Saccharomyces cerevisiae MRPL32, Large ribosomal subunit protein bL32m

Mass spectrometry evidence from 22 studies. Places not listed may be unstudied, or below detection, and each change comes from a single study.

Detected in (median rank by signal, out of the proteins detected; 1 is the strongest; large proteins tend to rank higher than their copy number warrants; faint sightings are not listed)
• cultured cells — no. 2000 of 4000 (14 studies, middle half 1500 to 2400)

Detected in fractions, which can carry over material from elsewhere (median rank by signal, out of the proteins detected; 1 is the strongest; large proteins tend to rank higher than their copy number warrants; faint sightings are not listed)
• cultured cells, mitochondria — no. 510 of 2800 (3 studies, 430 to 710)
• cultured cells, nucleus — no. 920 of 3300 (1 study)

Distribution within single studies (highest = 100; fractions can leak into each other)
• fractions of cultured cells: 3,000 g pellet 100, 1,000 g pellet 74, 6,000 g pellet 26

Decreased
• Saccharomyces cerevisiae chemostat cultures at dilution rate 0.2 per hour | nitrogen limitation (C/N 30) vs carbon limitation | 1.6-fold (n=2)
• Saccharomyces cerevisiae chemostat cultures at dilution rate 0.2 per hour | nitrogen limitation (C/N 50) vs carbon limitation | 1.9-fold (n=2)
• Saccharomyces cerevisiae cells | 2 h recovery vs YPE growth, wild type | 3.1-fold (n=3)
• diploid SK1 budding yeast cells | 10 h vs 0 h in sporulation medium | 1.7-fold (n=3)

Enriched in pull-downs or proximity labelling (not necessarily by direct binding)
• TAP pull-downs from Saccharomyces cerevisiae BY4741 cells grown in YPD | Prp43-TAP pull-down vs untagged control pull-down | quantified only in Prp43-TAP (n=4)
• anti-FLAG pull-downs from Saccharomyces cerevisiae cells | FLAG-tagged Jlp2 pull-down vs HA-tagged Jlp2 control | 37-fold (n=4)
• anti-FLAG pull-downs from lysed mitochondria of Saccharomyces cerevisiae | Phb2-FLAG pull-down vs untagged wild-type control, LDS elution | 7.3-fold (n=3)
• anti-HA immunoprecipitates from isolated mitochondria of Saccharomyces cerevisiae | Aim11-HA pull-down vs empty vector | 7.1-fold (n=2)